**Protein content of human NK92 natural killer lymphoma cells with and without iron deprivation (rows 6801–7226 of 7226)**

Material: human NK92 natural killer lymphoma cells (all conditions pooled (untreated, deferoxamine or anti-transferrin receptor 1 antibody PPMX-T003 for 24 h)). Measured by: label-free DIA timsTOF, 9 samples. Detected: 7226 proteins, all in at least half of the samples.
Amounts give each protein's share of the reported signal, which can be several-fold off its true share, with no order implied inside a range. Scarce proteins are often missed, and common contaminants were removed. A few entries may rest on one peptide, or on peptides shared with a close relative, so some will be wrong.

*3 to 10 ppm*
A0A1W2PQ13 (UDP-N-acetylglucosamine transporter); A0A5C2GJB4 (IG c540_light_IGKV3-11_IGKJ2); A0A5C2GLK8 (IG c425_heavy_IGHV3-15_IGHD3-22_IGHJ4); A0A7S5EY70 (IGH c2643_heavy_IGHV3-74_IGHD3-10_IGHJ6); A8K940 (cDNA FLJ77630, highly similar to Homo sapiens BPY2 interacting protein 1, mRNA); AAMDC (Mth938 domain-containing protein) [Q9H7C9]; ABCB8 (Mitochondrial potassium channel ATP-binding subunit) [Q9NUT2]; ABHD13 (Protein ABHD13) [Q7L211]; ADCY7 (Adenylate cyclase type 7) [P51828]; AEBP2 (Zinc finger protein AEBP2) [Q6ZN18]; ALAS1 (5-aminolevulinate synthase, non-specific, mitochondrial) [P13196]; ALDH1A3 (Retinaldehyde dehydrogenase 3) [P47895]; AMACR (Alpha-methylacyl-CoA racemase) [Q9UHK6]; APH1B (Aph-1 homolog B, gamma-secretase subunit) [H0YM95]; ARHGAP26 (Rho GTPase-activating protein 26) [Q9UNA1]; ARL13B (ADP ribosylation factor like GTPase 13B) [A0A7P0T969]; ARSK (Arylsulfatase K) [Q6UWY0].
ASB8 (Ankyrin repeat and SOCS box protein 8) [Q9H765]; ATAD2B (ATPase family AAA domain-containing protein 2B) [Q9ULI0]; ATF6 (Cyclic AMP-dependent transcription factor ATF-6 alpha) [P18850]; ATF7 (Cyclic AMP-dependent transcription factor ATF-7) [P17544]; ATN1 (Atrophin-1) [P54259]; ATPAF2 (ATP synthase mitochondrial F1 complex assembly factor 2) [Q8N5M1]; ATXN7L3 (Ataxin-7-like protein 3) [Q14CW9]; AXIN1 (Axin-1) [O15169]; B2RDN9 (cDNA, FLJ96699, highly similar to Homo sapiens thyroid autoantigen 70kDa (Ku antigen) (G22P1), mRNA); B3GALT6 (Beta-1,3-galactosyltransferase 6) [Q96L58]; B3GNT2 (N-acetyllactosaminide beta-1,3-N-acetylglucosaminyltransferase 2) [Q9NY97]; B3KNG0 (cDNA FLJ14523 fis, clone NT2RM1000905, highly similar to Eukaryotic translation initiation factor 3 subunit 6-interacting protein); B3KW93 (Sodium/potassium-transporting ATPase subunit alpha); B3KY51 (cDNA FLJ46863 fis, clone UTERU3011558); B4DDM4 (Dynein light intermediate chain); B4DGC1 (cDNA FLJ59877, highly similar to LAG1 longevity assurance homolog 5); B4DH07 (Presequence protease, mitochondrial).
B4DID9 (cDNA FLJ60559, highly similar to PX domain-containing protein kinase-like protein); B4DJ63 (Serine hydroxymethyltransferase); B4DJ98 (Protein disulfide-isomerase A3); B4DP23 (cDNA FLJ57546, highly similar to Homo sapiens target of EGR1, member 1 (nuclear) (TOE1), mRNA); B4DPT6 (Sugar phosphate phosphatase); B4E0U0 (cDNA FLJ61018, highly similar to Ran GTPase-activating protein 1); B4E2S2 (Poly [ADP-ribose] polymerase); B4GALT7 (Beta-1,4-galactosyltransferase 7) [Q9UBV7]; B7Z5F6 (NEDD8-activating enzyme E1 catalytic subunit); BAD (Bcl2-associated agonist of cell death) [Q92934]; BAF53A (BAF53A protein) [Q6FI97]; BANP (Protein BANP) [A0A804HKG3]; BICD1 (Protein bicaudal D homolog 1) [Q96G01]; BORA (Protein aurora borealis) [Q6PGQ7]; BORCS7 (BLOC-1-related complex subunit 7) [Q96B45]; BPGF-1 (Bone-derived growth factor) [Q13876]; BRWD1 (Bromodomain and WD repeat-containing protein 1) [Q9NSI6].
C15orf61 (Uncharacterized protein C15orf61) [A6NNL5]; C1GALT1C1 (C1GALT1-specific chaperone 1) [Q96EU7]; C22orf39 (Synaptic plasticity regulator PANTS) [Q6P5X5]; C6orf120 (UPF0669 protein C6orf120) [Q7Z4R8]; CAMP (Cathelicidin antimicrobial peptide) [P49913]; CASC5 (CASC5 protein) [Q05C46]; CBR4 (3-oxoacyl-[acyl-carrier-protein] reductase) [Q8N4T8]; CCDC126 (Coiled-coil domain-containing protein 126) [Q96EE4]; CCDC28B (Coiled-coil domain-containing protein 28B) [Q9BUN5]; CCDC32 (Coiled-coil domain-containing protein 32) [Q9BV29]; CCDC50 (Coiled-coil domain-containing protein 50) [Q8IVM0]; CCDC90B (Coiled-coil domain-containing protein 90B, mitochondrial) [Q9GZT6]; CCNT2 (Cyclin-T2) [O60583]; CD14 (Monocyte differentiation antigen CD14) [P08571]; CD5L (CD5 antigen-like) [O43866]; CDT1 (DNA replication factor Cdt1) [Q9H211]; CENPQ (Centromere protein Q) [Q7L2Z9].
CENPT (Centromere protein T) [Q96BT3]; CEP76 (Centrosomal protein of 76 kDa) [Q8TAP6]; CFAP418 (Cilia- and flagella-associated protein 418) [Q96NL8]; CFI (Complement factor I) [P05156]; CGRRF1 (Cell growth regulator with RING finger domain protein 1) [Q99675]; CHD9 (Chromodomain-helicase-DNA-binding protein 9) [Q3L8U1]; CISD3 (CDGSH iron-sulfur domain-containing protein 3, mitochondrial) [P0C7P0]; CLEC3B (Tetranectin) [P05452]; CLSTN1 (Calsyntenin-1) [O94985]; CNEP1R1 (Nuclear envelope phosphatase-regulatory subunit 1) [Q8N9A8]; CNOT4 (CCR4-NOT transcription complex subunit 4) [O95628]; COP1 (E3 ubiquitin-protein ligase COP1) [Q8NHY2]; COX6A1 (Cytochrome c oxidase subunit 6A1, mitochondrial) [P12074]; CPEB4 (Cytoplasmic polyadenylation element-binding protein 4) [Q17RY0]; CST7 (Cystatin-F) [O76096]; CYP2U1 (Cytochrome P450 2U1) [Q7Z449]; DAAM1 (Disheveled-associated activator of morphogenesis 1) [Q9Y4D1].
DBI (Acyl-CoA-binding protein) [P07108]; DCAF16 (DDB1- and CUL4-associated factor 16) [Q9NXF7]; DCTN3 (Dynactin subunit 3) [O75935]; DGLUCY (D-glutamate cyclase, mitochondrial) [Q7Z3D6]; DHRSX (Polyprenol dehydrogenase) [Q8N5I4]; DHX58 (ATP-dependent RNA helicase DHX58) [Q96C10]; DKFZp686P15220 (Ig-like domain-containing protein) [Q6N089]; DLGAP4 (Disks large-associated protein 4) [Q9Y2H0]; DNAJA4 (DnaJ homolog subfamily A member 4) [Q8WW22]; DNAJB14 (DnaJ homolog subfamily B member 14) [Q8TBM8]; DPY30 (Protein dpy-30 homolog) [Q9C005]; DUSP22 (Dual specificity protein phosphatase 22) [Q9NRW4]; DUSP6 (Dual specificity protein phosphatase 6) [Q16828]; DYRK2 (Dual specificity tyrosine-phosphorylation-regulated kinase 2) [Q92630]; EEF1AKMT1 (EEF1A lysine methyltransferase 1) [Q8WVE0]; EEF1AKMT2 (EEF1A lysine methyltransferase 2) [Q5JPI9]; EFCAB2 (Dynein regulatory complex protein 8) [Q5VUJ9].
EID2 (EP300-interacting inhibitor of differentiation 2) [Q8N6I1]; EIF4E3 (Eukaryotic translation initiation factor 4E type 3) [Q8N5X7]; ELOF1 (Transcription elongation factor 1 homolog) [P60002]; ELOVL6 (Very long chain fatty acid elongase 6) [Q9H5J4]; EME1 (Structure-specific endonuclease subunit EME1) [Q96AY2]; ENOSF1 (Mitochondrial enolase superfamily member 1) [Q7L5Y1]; EXO1 (Exonuclease 1) [Q9UQ84]; EXOC6 (Exocyst complex component 6) [Q8TAG9]; FAHD2B (Oxaloacetate tautomerase FAHD2B, mitochondrial) [Q6P2I3]; FAM117B (Protein FAM117B) [Q6P1L5]; FAM193B (Protein FAM193B) [Q96PV7]; FAM222B (Protein FAM222B) [Q8WU58]; FAM81B (Family with sequence similarity 81 member B) [H0Y979]; FAS (Tumor necrosis factor receptor superfamily member 6) [P25445]; FASTK (Fas-activated serine/threonine kinase) [Q14296]; FBXO42 (F-box only protein 42) [Q6P3S6]; FNIP1 (Folliculin-interacting protein 1) [Q8TF40].
FOXK2 (Forkhead box protein K2) [Q01167]; FOXN3 (Forkhead box protein N3) [O00409]; FOXO3 (Forkhead box protein O3) [O43524]; FRA10AC1 (Protein FRA10AC1) [Q70Z53]; GALNT6 (Polypeptide N-acetylgalactosaminyltransferase 6) [Q8NCL4]; GALT (Galactose-1-phosphate uridylyltransferase) [P07902]; GGT7 (Glutathione hydrolase 7) [Q9UJ14]; GINM1 (Glycoprotein integral membrane protein 1) [Q9NU53]; GLIPR2 (Golgi-associated plant pathogenesis-related protein 1) [Q9H4G4]; GPBP1L1 (Vasculin-like protein 1) [Q9HC44]; GPR108 (Protein GPR108) [Q9NPR9]; GRAMD1A (Protein Aster-A) [Q96CP6]; GRAMD4 (GRAM domain-containing protein 4) [Q6IC98]; GSE1 (Genetic suppressor element 1) [Q14687]; GSTM1/GSTM5/GSTM4 (Glutathione S-transferase Mu 1) [P09488]; GTF2H2 (General transcription factor IIH subunit 2) [Q13888]; GTF3C6 (General transcription factor 3C polypeptide 6) [Q969F1].
HDAC10 (Polyamine deacetylase HDAC10) [Q969S8]; HDJ2 (HDJ2 protein) [Q9NXZ8]; HEXIM2 (Protein HEXIM2) [Q96MH2]; HINT3 (Adenosine 5'-monophosphoramidase HINT3) [Q9NQE9]; HIPK2 (Homeodomain-interacting protein kinase 2) [Q9H2X6]; HLA-DPA1 (HLA class II histocompatibility antigen, DP alpha 1 chain) [P20036]; HROB (Homologous recombination OB-fold protein) [Q8N3J3]; HSF2 (Heat shock transcription factor 2) [V9GZ44]; HTD2 (Hydroxyacyl-thioester dehydratase type 2, mitochondrial) [P86397]; IER2 (Immediate early response gene 2 protein) [Q9BTL4]; IFI44L (Interferon-induced protein 44-like) [Q53G44]; IFNAR2 (Interferon alpha/beta receptor 2) [P48551]; IFT74 (Intraflagellar transport protein 74 homolog) [Q96LB3]; IGLL1 (Immunoglobulin lambda-like polypeptide 1) [P15814]; IL15RA (Interleukin-15 receptor subunit alpha) [Q13261]; IL6ST (Interleukin-6 receptor subunit beta) [P40189]; ING2 (Inhibitor of growth protein 2) [Q9H160].
ISCA1 (Iron-sulfur cluster assembly 1 homolog, mitochondrial) [Q9BUE6]; ITPKC (Inositol-trisphosphate 3-kinase C) [Q96DU7]; ITPR2 (Inositol 1,4,5-trisphosphate-gated calcium channel ITPR2) [Q14571]; JADE1 (Protein Jade-1) [Q6IE81]; KAT6B (Histone acetyltransferase KAT6B) [Q8WYB5]; KATNAL1 (Katanin p60 ATPase-containing subunit A-like 1) [Q9BW62]; KDM2B (Lysine-specific demethylase 2B) [Q8NHM5]; KIF18A (Kinesin-like protein KIF18A) [Q8NI77]; KLHDC2 (Kelch domain-containing protein 2) [Q9Y2U9]; KLKB1 (Plasma kallikrein) [P03952]; KMT2E (Inactive histone-lysine N-methyltransferase 2E) [Q8IZD2]; LAPTM4A (Lysosomal-associated transmembrane protein 4A) [Q15012]; LBH (Protein LBH) [Q53QV2]; LNX2 (Ligand of Numb protein X 2) [Q8N448]; LUM (Lumican) [P51884]; LZTR1 (Leucine-zipper-like transcriptional regulator 1) [Q8N653]; MAP1A (Microtubule-associated protein 1A) [P78559].
MAP4K4 (non-specific serine/threonine protein kinase) [G5E948]; MAPK6 (Mitogen-activated protein kinase 6) [Q16659]; MBTD1 (MBT domain-containing protein 1) [Q05BQ5]; MDP1 (Magnesium-dependent phosphatase 1) [Q86V88]; MED13L (Mediator of RNA polymerase II transcription subunit 13-like) [Q71F56]; MED26 (Mediator of RNA polymerase II transcription subunit 26) [O95402]; METTL22 (Methyltransferase-like protein 22) [Q9BUU2]; METTL25 (Probable methyltransferase-like protein 25) [Q8N6Q8]; MIGA2 (Mitoguardin 2) [Q7L4E1]; MIIP (Migration and invasion-inhibitory protein) [Q5JXC2]; MINK1 (Misshapen-like kinase 1) [Q8N4C8]; MIS18BP1 (Mis18-binding protein 1) [Q6P0N0]; MPHOSPH9 (M-phase phosphoprotein 9) [Q99550]; MPRIP (Myosin phosphatase Rho-interacting protein) [Q6WCQ1]; MRNIP (MRN complex-interacting protein) [Q6NTE8]; MRPL36 (Large ribosomal subunit protein bL36m) [Q9P0J6]; MTIF3 (Translation initiation factor IF-3, mitochondrial) [Q9H2K0].
MTMR4 (Phosphatidylinositol-3,5-bisphosphate 3-phosphatase MTMR4) [Q9NYA4]; MUTYH (Adenine DNA glycosylase) [Q9UIF7]; MYO1C (Unconventional myosin-Ic) [O00159]; N4BP2L2 (NEDD4-binding protein 2-like 2) [Q92802]; NAB2 (NGFI-A-binding protein 2) [Q15742]; NABP2 (SOSS complex subunit B1) [Q9BQ15]; NCOA1 (Nuclear receptor coactivator 1) [Q15788]; NDUFA3 (NADH dehydrogenase [ubiquinone] 1 alpha subcomplex subunit 3) [O95167]; NFKBIA (NF-kappa-B inhibitor alpha) [P25963]; NMUR1 (Neuromedin-U receptor 1) [Q9HB89]; NRF1 (Nuclear respiratory factor 1) [Q16656]; NRM (Nurim) [Q8IXM6]; NUCKS1 (Nuclear ubiquitous casein and cyclin-dependent kinase substrate 1) [Q9H1E3]; NUDT6 (Nucleoside diphosphate-linked moiety X motif 6) [P53370]; NUGGC (Nuclear GTPase SLIP-GC) [Q68CJ6]; OAS3 (2'-5'-oligoadenylate synthase 3) [Q9Y6K5]; P2RX7 (P2X purinoceptor 7) [Q99572].
P4HTM (Transmembrane prolyl 4-hydroxylase) [Q9NXG6]; PAAT (ATPase PAAT) [Q9H8K7]; PACC1 (Proton-activated chloride channel) [Q9H813]; PATZ1 (POZ-, AT hook-, and zinc finger-containing protein 1) [Q9HBE1]; PBX1/PBX2/PBX3 (Pre-B-cell leukemia transcription factor 1) [P40424]; PCSK7 (Proprotein convertase subtilisin/kexin type 7) [Q16549]; PEX5 (Peroxisomal targeting signal 1 receptor) [P50542]; PHAF1 (Phagosome assembly factor 1) [Q9BSU1]; PHYKPL (5-phosphohydroxy-L-lysine phospho-lyase) [Q8IUZ5]; PIAS3 (E3 SUMO-protein ligase PIAS3) [Q9Y6X2]; PIBF1 (Progesterone-induced-blocking factor 1) [Q8WXW3]; PIDD1 (p53-induced death domain-containing protein 1) [Q9HB75]; PIGH (Phosphatidylinositol N-acetylglucosaminyltransferase subunit H) [Q14442]; PIP4P2 (Type 2 phosphatidylinositol 4,5-bisphosphate 4-phosphatase) [Q8N4L2]; PIPSL (Putative PIP5K1A and PSMD4-like protein) [A2A3N6]; PLEKHA3 (Pleckstrin homology domain-containing family A member 3) [Q9HB20]; PLEKHB2 (Pleckstrin homology domain-containing family B member 2) [Q96CS7].
POLM (DNA-directed DNA/RNA polymerase mu) [Q9NP87]; POLQ (DNA polymerase theta) [O75417]; POLR1H (DNA-directed RNA polymerase I subunit RPA12) [Q9P1U0]; PPP1R15B (Protein phosphatase 1 regulatory subunit 15B) [Q5SWA1]; PPP2R2D (Serine/threonine-protein phosphatase 2A 55 kDa regulatory subunit B delta isoform) [Q66LE6]; PPP2R5B (Serine/threonine-protein phosphatase 2A 56 kDa regulatory subunit beta isoform) [Q15173]; PRDM15 (PR domain zinc finger protein 15) [P57071]; PRKAB2 (5'-AMP-activated protein kinase subunit beta-2) [O43741]; PRKCA (Protein kinase C alpha type) [P17252]; PSENEN (Gamma-secretase subunit PEN-2) [Q9NZ42]; PTMS (Parathymosin) [P20962]; PTP4A1 (Protein tyrosine phosphatase type IVA 1) [Q93096]; PYURF (Protein preY, mitochondrial) [Q96I23]; Q53FE8 (NSFL1 cofactor p47); Q6U7G8 (GTP-GDP dissociation stimulator 1 isoform A); Q6ZMG4 (glycerol-3-phosphate 1-O-acyltransferase); Q6ZVU4 (cDNA FLJ42076 fis, clone SYNOV2018921).
Q9UMZ1 (Prothymosin alpha); QSOX1 (Sulfhydryl oxidase 1) [O00391]; RAB38 (Ras-related protein Rab-38) [P57729]; RAD54L (DNA repair and recombination protein RAD54-like) [Q92698]; RALGAPA1 (Ral GTPase-activating protein subunit alpha-1) [Q6GYQ0]; RGL2 (Ral guanine nucleotide dissociation stimulator-like 2) [O15211]; RGPD2 (RANBP2-like and GRIP domain-containing protein 2) [P0DJD1]; RHBDD1 (Rhomboid-related protein 4) [Q8TEB9]; RNF10 (E3 ubiquitin-protein ligase RNF10) [Q8N5U6]; RNF122 (RING finger protein 122) [Q9H9V4]; RNF220 (E3 ubiquitin-protein ligase RNF220) [Q5VTB9]; RPGRIP1L (Protein fantom) [Q68CZ1]; RRAS (Ras-related protein R-Ras) [P10301]; RSAD2 (S-adenosylmethionine-dependent nucleotide dehydratase RSAD2) [Q8WXG1]; RSL24D1 (Probable ribosome biogenesis protein RLP24) [Q9UHA3]; SCD5 (Stearoyl-CoA desaturase 5) [Q86SK9]; SCRN2 (Secernin-2) [Q96FV2].
SENP2 (Sentrin-specific protease 2) [Q9HC62]; SEPTIN10 (Septin-10) [Q9P0V9]; SERPINA6 (Corticosteroid-binding globulin) [P08185]; SERPINF1 (Pigment epithelium-derived factor) [P36955]; SESN1 (Sestrin-1) [Q9Y6P5]; SETMAR (Histone-lysine N-methyltransferase SETMAR) [Q53H47]; SGPP1 (Sphingosine-1-phosphate phosphatase 1) [Q9BX95]; SH2B1 (SH2B adapter protein 1) [Q9NRF2]; SHQ1 (Protein SHQ1 homolog) [Q6PI26]; SIAE (Sialate O-acetylesterase) [Q9HAT2]; SIGIRR (Single Ig IL-1-related receptor) [Q6IA17]; SIKE1 (Suppressor of IKBKE 1) [Q9BRV8]; SLAMF1 (Signaling lymphocytic activation molecule) [Q13291]; SLC39A9 (Zinc transporter ZIP9) [Q9NUM3]; SLX4 (Structure-specific endonuclease subunit SLX4) [Q8IY92]; SMIM19 (Small integral membrane protein 19) [Q96E16]; SNX11 (Sorting nexin-11) [Q9Y5W9].
SP2 (Transcription factor Sp2) [Q02086]; SPECC1 (Cytospin-B) [Q5M775]; SPRYD3 (SPRY domain-containing protein 3) [Q8NCJ5]; ST3GAL5 (Lactosylceramide alpha-2,3-sialyltransferase) [Q9UNP4]; STAG2 (Cohesin subunit SA-2) [Q8N3U4]; STAM (Signal transducing adapter molecule 1) [Q92783]; STK11 (Serine/threonine-protein kinase STK11) [Q15831]; STXBP5 (Syntaxin-binding protein 5) [Q5T5C0]; SUMF1 (Formylglycine-generating enzyme) [Q8NBK3]; TAOK2 (Serine/threonine-protein kinase TAO2) [Q9UL54]; TCF12 (Transcription factor 12) [Q99081]; TCTN1 (Tectonic family member 1) [S4R3G2]; TECPR1 (Tectonin beta-propeller repeat-containing protein 1) [Q7Z6L1]; THNSL1 (Threonine synthase-like 1) [Q8IYQ7]; THUMPD2 (U6 snRNA (guanine-N(2))-methyltransferase THUMPD2) [Q9BTF0]; TLE5 (TLE family member 5) [Q08117]; TLR3 (Toll-like receptor 3) [O15455].
TM7SF2 (Delta(14)-sterol reductase TM7SF2) [E9PLI3]; TMEM170A (Transmembrane protein 170A) [Q8WVE7]; TMEM179B (Transmembrane protein 179B) [Q7Z7N9]; TMEM248 (Transmembrane protein 248) [Q9NWD8]; TMEM39B (Transmembrane protein 39B) [Q9GZU3]; TMEM50A (Transmembrane protein 50A) [O95807]; TMT1A (Thiol S-methyltransferase TMT1A) [Q9H8H3]; TNFRSF1A (Tumor necrosis factor receptor superfamily member 1A) [P19438]; TRAF4 (TNF receptor-associated factor 4) [Q9BUZ4]; TRANK1 (TPR and ankyrin repeat-containing protein 1) [O15050]; TRIM13 (E3 ubiquitin-protein ligase TRIM13) [O60858]; TRIM44 (Tripartite motif-containing protein 44) [Q96DX7]; TRIM68 (E3 ubiquitin-protein ligase TRIM68) [Q6AZZ1]; TSPAN31 (Tetraspanin-31) [Q12999]; TTC13 (Tetratricopeptide repeat protein 13) [Q8NBP0]; TTC31 (Tetratricopeptide repeat protein 31) [Q49AM3]; TUBB4A (Tubulin beta-4A chain) [P04350].
TUBB6 (Tubulin beta chain) [Q2NKY5]; TYROBP (TYRO protein tyrosine kinase-binding protein) [O43914]; TYSND1 (Peroxisomal leader peptide-processing protease) [Q2T9J0]; UBE2W (Ubiquitin-conjugating enzyme E2 W) [Q96B02]; UBXN2A (UBX domain-containing protein 2A) [P68543]; UBXN2B (UBX domain-containing protein 2B) [Q14CS0]; USP9Y (Ubiquitin carboxyl-terminal hydrolase 9Y) [O00507]; VOPP1 (WW domain binding protein VOPP1) [Q96AW1]; WASH6P (WAS protein family homolog 6) [Q9NQA3]; WASHC2A (WASH complex subunit 2A) [Q641Q2]; WDR45 (WD repeat domain phosphoinositide-interacting protein 4) [Q9Y484]; YJU2B (Probable splicing factor YJU2B) [P13994]; ZBED5 (Zinc finger BED domain-containing protein 5) [Q49AG3]; ZBTB2 (Zinc finger and BTB domain-containing protein 2) [Q8N680]; ZBTB48 (Zinc finger and BTB domain-containing protein 48) [P10074]; ZCCHC10 (Zinc finger CCHC domain-containing protein 10) [Q8TBK6]; ZCCHC7 (Zinc finger CCHC domain-containing protein 7) [Q8N3Z6].
ZFP36L1 (mRNA decay activator protein ZFP36L1) [Q07352]; ZFPM1 (Zinc finger protein ZFPM1) [Q8IX07]; ZMAT5 (Zinc finger matrin-type protein 5) [Q9UDW3]; ZNF107 (Zinc finger protein 107) [Q9UII5]; ZNF174 (Zinc finger protein 174) [Q15697]; ZNF195 (Zinc finger protein 195) [O14628]; ZNF3 (Zinc finger protein 3) [P17036]; ZNF317 (Zinc finger protein 317) [Q96PQ6]; ZNF451 (E3 SUMO-protein ligase ZNF451) [Q9Y4E5]; ZNF526 (Zinc finger protein 526) [Q8TF50]; ZNF687 (Zinc finger protein 687) [Q8N1G0]; ZNF691 (Zinc finger protein 691) [Q5VV50]; ZNF740 (Zinc finger protein 740) [Q8NDX6]; ZNRF2 (E3 ubiquitin-protein ligase ZNRF2) [Q8NHG8]; ZSWIM6 (Zinc finger SWIM domain-containing protein 6) [Q9HCJ5]; ZSWIM9 (Uncharacterized protein ZSWIM9) [Q86XI8].

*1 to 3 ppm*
A0A5C2G8E3 (IGL c1148_light_IGLV3-21_IGLJ2); ABHD15 (Protein ABHD15) [Q6UXT9]; AEN (Apoptosis-enhancing nuclease) [Q8WTP8]; ALAD (Delta-aminolevulinic acid dehydratase) [P13716]; ANAPC11 (Anaphase-promoting complex subunit 11) [Q9NYG5]; ATP23 (Mitochondrial inner membrane protease ATP23 homolog) [Q9Y6H3]; ATRAID (All-trans retinoic acid-induced differentiation factor) [Q6UW56]; B3GLCT (Beta-1,3-glucosyltransferase) [Q6Y288]; B3KTW0 (cDNA FLJ38844 fis, clone MESAN2003662, highly similar to Cullin-1).
B4DY16 (cDNA FLJ51385, highly similar to Ran GTPase-activating protein 1); B4E1A5 (Mediator of RNA polymerase II transcription subunit 24); BCL7C (B-cell CLL/lymphoma 7 protein family member C) [Q8WUZ0]; BIRC2 (Baculoviral IAP repeat-containing protein 2) [Q13490]; BLVRB (Flavin reductase (NADPH)) [P30043]; BTD (Biotinidase) [P43251]; C1orf74 (UPF0739 protein C1orf74) [Q96LT6]; CALHM2 (Calcium homeostasis modulator protein 2) [Q9HA72]; CARD16 (Caspase recruitment domain-containing protein 16) [Q5EG05].
CDK14 (Cyclin-dependent kinase 14) [O94921]; CDKN1B (Cyclin-dependent kinase inhibitor 1B) [P46527]; CDKN2AIPNL (CDKN2AIP N-terminal-like protein) [Q96HQ2]; CEP95 (Centrosomal protein of 95 kDa) [Q96GE4]; CLEC2D (C-type lectin domain family 2 member D) [Q9UHP7]; CMC1 (COX assembly mitochondrial protein homolog) [Q7Z7K0]; CNTROB (Centrobin) [Q8N137]; CPN2 (Carboxypeptidase N subunit 2) [P22792]; CTBS (Di-N-acetylchitobiase) [Q01459].
DIPK2B (Divergent protein kinase domain 2B) [Q9H7Y0]; DSTYK (Dual serine/threonine and tyrosine protein kinase) [Q6XUX3]; DTWD1 (tRNA-uridine aminocarboxypropyltransferase 1) [Q8N5C7]; E4F1 (Transcription factor E4F1) [Q66K89]; ERF (ETS domain-containing transcription factor ERF) [P50548]; FBXL17 (F-box/LRR-repeat protein 17) [Q9UF56]; FUT11 (GDP-fucose protein O-fucosyltransferase 4) [Q495W5]; FZR1 (Fizzy-related protein homolog) [Q9UM11]; GALNT10/GALNTL6 (Polypeptide N-acetylgalactosaminyltransferase 10) [Q86SR1].
GFOD1 (Glucose-fructose oxidoreductase domain-containing protein 1) [Q9NXC2]; GPANK1 (G patch domain and ankyrin repeat-containing protein 1) [O95872]; H1-10 (Histone H1.10) [Q92522]; HPR (Haptoglobin-related protein) [P00739]; IGHD (Immunoglobulin heavy constant delta) [P01880]; ITGAX (Integrin alpha-X) [P20702]; KCT2 (Keratinocyte-associated transmembrane protein 2) [Q8NC54]; LIN7A/LIN7C (Protein lin-7 homolog A) [O14910]; LSM10 (U7 snRNA-associated Sm-like protein LSm10) [Q969L4].
MAD2L1BP (MAD2L1-binding protein) [Q15013]; MAP2K6 (Dual specificity mitogen-activated protein kinase kinase 6) [P52564]; MFSD8 (Major facilitator superfamily domain-containing protein 8) [Q8NHS3]; NAA80 (N-alpha-acetyltransferase 80) [Q93015]; NAIF1 (Nuclear apoptosis-inducing factor 1) [Q69YI7]; NCBP2 (Nuclear cap-binding protein subunit 2) [P52298]; NDRG1 (Protein NDRG1) [Q92597]; PABIR1 (PPP2R1A-PPP2R2A-interacting phosphatase regulator 1) [Q96E09]; PEX10 (Peroxisome biogenesis factor 10) [O60683].
PHF20 (PHD finger protein 20) [Q9BVI0]; PIF1 (ATP-dependent DNA helicase PIF1) [Q9H611]; PIGM (GPI alpha-1,4-mannosyltransferase I, catalytic subunit) [Q9H3S5]; PORCN (Protein-serine O-palmitoleoyltransferase porcupine) [Q9H237]; PXMP4 (Peroxisomal membrane protein 4) [Q9Y6I8]; RAB23 (Ras-related protein Rab-23) [Q9ULC3]; RELL1 (RELT-like protein 1) [Q8IUW5]; RMDN2 (Regulator of microtubule dynamics protein 2) [Q96LZ7]; RNF6 (E3 ubiquitin-protein ligase RNF6) [Q9Y252].
RUBCN (Run domain Beclin-1-interacting and cysteine-rich domain-containing protein) [Q92622]; SECISBP2 (Selenocysteine insertion sequence-binding protein 2) [Q96T21]; SEPSECS (O-phosphoseryl-tRNA(Sec) selenium transferase) [Q9HD40]; SSBP3 (Single-stranded DNA-binding protein 3) [Q9BWW4]; STK16 (Serine/threonine-protein kinase 16) [O75716]; STN1 (CST complex subunit STN1) [Q9H668]; STON1 (Stonin-1) [Q9Y6Q2]; SUFU (Suppressor of fused homolog) [Q9UMX1]; TAF4B (Transcription initiation factor TFIID subunit 4B) [Q92750].
TLE4 (TLE family member 4, transcriptional corepressor) [Q5JSY7]; TPD52 (Tumor protein D52) [P55327]; TULP3 (Tubby-related protein 3) [O75386]; UNC119 (Protein unc-119 homolog A) [Q13432]; VAMP1 (Vesicle-associated membrane protein 1) [P23763]; VKORC1 (Vitamin K epoxide reductase complex subunit 1) [Q9BQB6]; WHAMM (WASP homolog-associated protein with actin, membranes and microtubules) [Q8TF30]; ZFYVE21 (Zinc finger FYVE domain-containing protein 21) [Q9BQ24]; ZMYM5 (Zinc finger MYM-type protein 5) [Q9UJ78].
ZNF264 (Zinc finger protein 264) [O43296]; ZNF408 (Zinc finger protein 408) [Q9H9D4]; ZNF562 (Zinc finger protein 562) [Q6V9R5]; ZNF664 (ZNF664 protein) [Q0P6D9].

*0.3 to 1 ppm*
B4GALT5 (Beta-1,4-galactosyltransferase 5) [O43286]; MTE (Metallothionein) [Q86YX3].